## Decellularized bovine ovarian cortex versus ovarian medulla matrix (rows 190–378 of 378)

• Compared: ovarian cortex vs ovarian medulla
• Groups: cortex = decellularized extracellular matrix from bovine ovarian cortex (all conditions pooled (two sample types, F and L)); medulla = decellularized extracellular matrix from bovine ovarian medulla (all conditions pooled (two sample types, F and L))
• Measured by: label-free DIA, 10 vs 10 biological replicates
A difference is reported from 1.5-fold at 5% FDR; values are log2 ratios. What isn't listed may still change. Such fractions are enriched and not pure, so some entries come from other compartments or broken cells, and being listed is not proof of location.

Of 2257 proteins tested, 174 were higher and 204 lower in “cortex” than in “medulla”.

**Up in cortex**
Gene,Name,Log2 fold change,Replicates agreeing,q
PDXK,Pyridoxal kinase,+0.8,9/10,0.02
LSM6,"LSM6 homolog, U6 small nuclear RNA and mRNA degradation associated",+0.8,6/7,0.03
PARK7,Parkinson disease protein 7 homolog,+0.8,8/8,0.03
SEC31A,"SEC31 homolog A, COPII coat complex component",+0.8,10/10,0.004
RPL15,Large ribosomal subunit protein eL15,+0.8,7/8,0.02
PTGFRN,Prostaglandin F2 receptor inhibitor,+0.8,8/8,0.0002
SEPTIN11,Septin-11,+0.8,9/10,0.05
PYCR2,Pyrroline-5-carboxylate reductase 2,+0.8,7/7,0.04
MAP-2,Microtubule-associated protein,+0.8,9/9,0.01
SRPK2,SRSF protein kinase 2,+0.8,6/7,0.01
CROCC,"Ciliary rootlet coiled-coil, rootletin",+0.8,9/9,0.005
SMAD2,Mothers against decapentaplegic homolog 2,+0.8,7/7,0.01
RBCK1,RanBP-type and C3HC4-type zinc finger-containing protein 1,+0.8,8/8,0.02
ACSF2,"Medium-chain acyl-CoA ligase ACSF2, mitochondrial",+0.8,10/10,0.006
LRP1,LDL receptor related protein 1,+0.8,8/10,0.03
DNM1,Dynamin-1,+0.8,10/10,8e-05
NES,Nestin,+0.8,10/10,0.002
HSPE1,"10 kDa heat shock protein, mitochondrial",+0.8,9/9,0.02
TUBB5,Tubulin beta-5 chain,+0.8,10/10,0.002
NBAS,NBAS subunit of NRZ tethering complex,+0.8,7/7,0.01
GNAO1,Guanine nucleotide-binding protein G(o) subunit alpha,+0.8,10/10,0.002
SHBG,SHBG protein,+0.8,7/7,0.03
STOM,STOM protein,+0.8,9/10,0.02
LMCD1,LIM and cysteine-rich domains protein 1,+0.8,10/10,8e-05
TUBB6,Tubulin beta-6 chain,+0.8,10/10,0.002
RAB2A,"RAB2A, member RAS onco family",+0.8,6/6,0.003
GNA13,G protein subunit alpha 13,+0.8,6/6,0.04
GPI,Glucose-6-phosphate isomerase,+0.8,6/6,0.03
EPB41L2,Erythrocyte membrane protein band 4.1 like 2,+0.8,10/10,0.002
MYO1D,Unconventional myosin-Id,+0.8,7/7,0.01
RELA,NF-kappaB transcription factor p65 subunit,+0.8,6/6,0.008
ARMC6,Armadillo repeat containing 6,+0.8,8/8,0.002
DCP1A,5'-(N(7)-methylguanosine 5'-triphospho)-[mRNA] hydrolase,+0.7,6/6,0.04
GNPDA1,Glucosamine-6-phosphate deaminase 1,+0.7,6/6,0.04
SDCBP,Syntenin,+0.7,7/7,0.05
RBM14,RNA-binding protein 14,+0.7,10/10,0.005
COL12A1,Collagen alpha-1(XII) chain,+0.7,10/10,0.006
FBXW8,F-box and WD repeat domain containing 8,+0.7,9/10,0.004
SHARPIN,Sharpin,+0.7,7/7,0.04
TRIP6,Thyroid receptor-interacting protein 6,+0.7,8/8,0.02
AHCY,Adenosylhomocysteinase,+0.7,7/8,0.01
PHGDH,D-3-phosphoglycerate dehydrogenase,+0.7,7/8,0.006
ES1,Glutamine amidotransferase like class 1 domain containing 3A,+0.7,10/10,0.002
PELO,Protein pelota homolog,+0.7,7/7,0.03
STXBP3,Syntaxin binding protein 3,+0.7,4/4,0.04
FUBP1,Far upstream element binding protein 1,+0.7,9/10,0.005
RPL14,Large ribosomal subunit protein eL14,+0.7,9/10,0.02
MSH2,DNA mismatch repair protein Msh2,+0.7,7/7,0.01
DDOST,Dolichyl-diphosphooligosaccharide--protein glycosyltransferase 48 kDa subunit,+0.7,10/10,0.001
SEPTIN7,Septin-7,+0.7,9/10,0.02
LAMA1,Laminin subunit alpha 1,+0.7,10/10,0.05
HNRNPA0,Heterogeneous nuclear ribonucleoprotein A0,+0.7,8/10,0.03
SPIN1,Spindlin 1,+0.7,4/4,0.04
DDX17,RNA helicase,+0.7,10/10,0.0004
ISLR,Immunoglobulin superfamily containing leucine-rich repeat protein,+0.7,8/8,0.0002
GOPC,Golgi associated PDZ and coiled-coil motif containing,+0.7,8/8,0.04
EPM2AIP1,EPM2A interacting protein 1,+0.7,8/8,0.01
GSR,Glutathione reductase,+0.7,10/10,0.05
TMEM43,Transmembrane protein 43,+0.7,4/4,0.03
MATN2,MATN2 protein,+0.7,9/10,0.02
GCDH,"Glutaryl-CoA dehydrogenase, mitochondrial",+0.7,8/9,0.03
IRF2BP1,Uncharacterized protein,+0.7,6/6,0.03
VDAC3,Non-selective voltage-gated ion channel VDAC3,+0.7,7/7,0.005
HCFC1,Host cell factor C1,+0.7,9/9,0.02
PRKCA,Protein kinase C alpha type,+0.7,7/7,0.008
RPN2,Dolichyl-diphosphooligosaccharide--protein glycosyltransferase subunit 2,+0.7,7/7,0.05
TUBA4A,Tubulin alpha-4A chain,+0.7,10/10,0.02
DDX6,RNA helicase,+0.7,7/7,0.01
WDR82,WD repeat domain 82,+0.6,7/7,0.01
VDAC2,Non-selective voltage-gated ion channel VDAC2,+0.6,10/10,0.005
UPF1,UPF1 RNA helicase and ATPase,+0.6,6/6,0.03
RBBP5,"RB binding protein 5, histone lysine methyltransferase complex subunit",+0.6,6/6,0.02
DMD,Uncharacterized protein,+0.6,6/6,0.05
NFYC,Nuclear transcription factor Y subunit gamma,+0.6,8/8,0.02
BPHL,Biphenyl hydrolase like,+0.6,6/6,0.01
TNS2,Tensin 2,+0.6,9/9,0.009
PDPR,"Pyruvate dehydrogenase phosphatase regulatory subunit, mitochondrial",+0.6,5/5,0.05
COX5A,"Cytochrome c oxidase subunit 5A, mitochondrial",+0.6,10/10,0.05
HSPA9,"Stress-70 protein, mitochondrial",+0.6,10/10,0.009

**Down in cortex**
Gene name,Protein name,Log2 fold change,Replicates agreeing,q
LAMA4,Laminin subunit alpha 4,-1.0,10/10,0.002
SAP18,Histone deacetylase complex subunit SAP18,-1.0,5/5,0.01
SIRT5,"NAD-dependent protein deacylase sirtuin-5, mitochondrial",-1.0,3/3,0.05
HSP90B1,Endoplasmin,-1.0,10/10,0.0004
CAVIN1,Caveolae associated protein 1,-1.0,10/10,0.0001
LCP1,Lymphocyte cytosolic protein 1,-1.0,6/6,0.002
SERPIND1,SERPIND1 protein,-1.0,8/8,9e-05
CCN5,Cellular communication network factor 5,-1.0,10/10,0.008
HRG,Histidine-rich glycoprotein,-1.0,10/10,4e-05
TAGLN,Transgelin,-1.0,9/10,0.03
APOA2,Apolipoprotein A-II,-1.0,7/7,0.002
SETD7,[Histone H3]-lysine(4) N-methyltransferase,-1.0,5/5,0.008
GNS,N-acetylglucosamine-6-sulfatase,-1.0,4/4,0.009
PTN,Pleiotrophin,-1.0,4/4,0.008
YWHAB,14-3-3 protein beta/alpha,-0.9,10/10,0.003
SRSF7,Serine/arginine-rich splicing factor 7,-0.9,8/9,0.05
LUM,Lumican,-0.9,10/10,0.008
DNAJB11,DnaJ homolog subfamily B member 11,-0.9,4/4,0.03
LOXL3,Lysyl oxidase homolog,-0.9,6/6,0.03
PCNA,Proliferating cell nuclear antigen,-0.9,8/8,0.01
CTSH,Pro-cathepsin H,-0.9,4/4,0.01
LIMS2,LIM and senescent cell antigen-like-containing domain protein 2,-0.9,8/10,0.05
RARS1,"Arginine--tRNA ligase, cytoplasmic",-0.9,5/5,0.03
PGM5,PGM5 protein,-0.9,7/7,0.0007
IGL@,IGL@ protein,-0.9,10/10,0.001
ACTR3,Actin-related protein 3,-0.9,10/10,0.0004
CP,Ceruloplasmin,-0.9,9/10,0.01
AIMP2,Aminoacyl tRNA synthase complex-interacting multifunctional protein 2,-0.9,5/5,0.008
KPNB1,Karyopherin subunit beta 1,-0.9,7/7,0.004
LTBP2,Latent-transforming growth factor beta-binding protein 2,-0.9,10/10,0.01
PDIA4,Protein disulfide-isomerase A4,-0.9,8/9,0.04
SCIN,Scinderin,-0.9,5/5,0.05
SARS1,"Serine--tRNA ligase, cytoplasmic",-0.9,6/6,0.006
LOC107131209,Uncharacterized protein,-0.9,10/10,0.0002
SERPING1,Serpin family G member 1,-0.9,10/10,0.0005
A0A6B9SBP7,Ig heavy chain variable region,-0.9,6/6,0.04
EHD2,EH-domain containing 2,-0.9,10/10,4e-05
RBM3,RNA binding motif protein 3,-0.9,6/6,0.02
FBLN7,Fibulin 7,-0.9,7/7,0.03
MDH2,"Malate dehydrogenase, mitochondrial",-0.8,9/10,0.04
FMOD,Fibromodulin,-0.8,10/10,0.008
A0A6B9SCV7,Ig lamda chain variable region,-0.8,10/10,0.03
PLG,Plasminogen,-0.8,10/10,6e-05
AOX1,Aldehyde oxidase 1,-0.8,4/4,0.04
MFAP4,Microfibril-associated glycoprotein 4,-0.8,10/10,0.03
SORBS1,Sorbin and SH3 domain containing 1,-0.8,9/9,0.001
PPM1F,"Protein phosphatase, Mg2+/Mn2+ dependent 1F",-0.8,6/6,0.003
PBXIP1,Pre-B-cell leukemia transcription factor-interacting protein 1,-0.8,6/6,0.004
BIN1,Bridging integrator 1,-0.8,6/6,0.004
GDA,Guanine deaminase,-0.8,6/6,0.01
A0A3Q1M3L6,Ig-like domain-containing protein,-0.8,10/10,0.002
A0A6B9SE37,Ig lamda chain variable region,-0.8,9/9,0.007
ARFGAP3,ADP-ribosylation factor GTPase-activating protein 3,-0.8,4/5,0.04
C6,Complement component C6,-0.8,9/10,0.003
A0A6B9SF49,Ig lamda chain variable region,-0.8,10/10,0.02
KNG1,Kininogen-1,-0.8,10/10,0.008
YWHAQ,14-3-3 protein theta,-0.8,10/10,0.0009
HBA,Hemoglobin subunit alpha,-0.8,10/10,0.004
PON1,Paraoxonase,-0.8,5/5,0.02
CFH,Complement factor H,-0.8,10/10,0.007
VCL,Metavinculin,-0.8,10/10,9e-05
TRIP10,Thyroid hormone receptor interactor 10,-0.8,6/6,0.01
DSTN,Destrin,-0.8,9/10,0.02
SRSF5,SFRS5 protein,-0.8,4/4,0.03
PPP2R1A,Serine/threonine-protein phosphatase 2A 65 kDa regulatory subunit A alpha isoform,-0.8,9/9,0.007
QARS1,Glutamine--tRNA ligase,-0.8,5/6,0.02
HRG,Histidine-rich glycoprotein,-0.8,10/10,0.0009
SERPINF1,Pigment epithelium-derived factor,-0.8,10/10,0.005
CAPN2,Calpain-2 catalytic subunit,-0.7,10/10,0.004
OLFML1,Olfactomedin like 1,-0.7,10/10,0.003
YWHAE,14-3-3 protein epsilon,-0.7,8/10,0.03
OLFML3,Olfactomedin-like protein 3,-0.7,10/10,0.005
CLIC1,Chloride intracellular channel protein 1,-0.7,8/8,0.01
YWHAH,14-3-3 protein eta,-0.7,7/7,0.003
PLCD1,"1-phosphatidylinositol 4,5-bisphosphate phosphodiesterase delta-1",-0.7,8/8,0.01
HSPA2,Heat shock-related 70 kDa protein 2,-0.7,10/10,0.0002
YWHAG,14-3-3 protein gamma,-0.7,10/10,0.0008
CAP1,Adenylyl cyclase-associated protein 1,-0.7,10/10,0.002
HABP2,Factor VII-activating protease,-0.7,4/4,0.01
HBB,Hemoglobin subunit beta,-0.7,10/10,0.007
IGFBP7,IGFBP7 protein,-0.7,7/7,0.03
LMNB2,Lamin B2,-0.7,10/10,0.006
C5,Complement component 5,-0.7,10/10,0.002
PSMA6,Proteasome subunit alpha type-6,-0.7,9/10,0.006
CORO1B,Coronin,-0.7,9/10,0.01
SRSF3,Serine/arginine-rich splicing factor 3,-0.7,9/10,0.03
C4A,Complement component 4A,-0.7,10/10,0.01
LMNA,Lamin A/C,-0.7,10/10,0.01
FBLN2,Fibulin 2,-0.7,6/6,0.01
FAM114A1,Protein FAM114A2,-0.7,6/6,0.02
TPM1,Tropomyosin alpha-1 chain,-0.7,10/10,0.03
ARPC3,Actin-related protein 2/3 complex subunit 3,-0.7,7/7,0.002
PDIA6,Protein disulfide-isomerase A6,-0.7,9/10,0.03
C9,Complement component C9,-0.7,10/10,0.002
PPP1R12B,Protein phosphatase 1 regulatory subunit,-0.6,9/9,0.01
HPX,Hemopexin,-0.6,9/10,0.03
SVIL,Supervillin,-0.6,6/6,0.02
ACADVL,"Very long-chain specific acyl-CoA dehydrogenase, mitochondrial",-0.6,5/5,0.03
SRSF2,Serine/arginine-rich splicing factor 2,-0.6,10/10,0.02
C4BPA,C4b-binding protein alpha chain,-0.6,6/6,0.02
GDI1,Rab GDP dissociation inhibitor alpha,-0.6,9/9,0.01
EEF1G,Elongation factor 1-gamma,-0.6,8/8,0.01
CAMK2B,Calcium/calmodulin-dependent protein kinase type II subunit beta,-0.6,10/10,0.03
SRSF6,Serine/arginine-rich splicing factor 6,-0.6,8/9,0.03
B2M,Beta-2-microglobulin,-0.6,9/10,0.005
PPP1R12C,Protein phosphatase 1 regulatory subunit 12C,-0.6,4/4,0.02
CRYAB,Alpha-crystallin B chain,-0.6,9/10,0.04
STRN3,Striatin-3,-0.6,6/6,0.004
C7,Complement component C7,-0.6,9/10,0.006
F2,Prothrombin,-0.6,9/10,0.05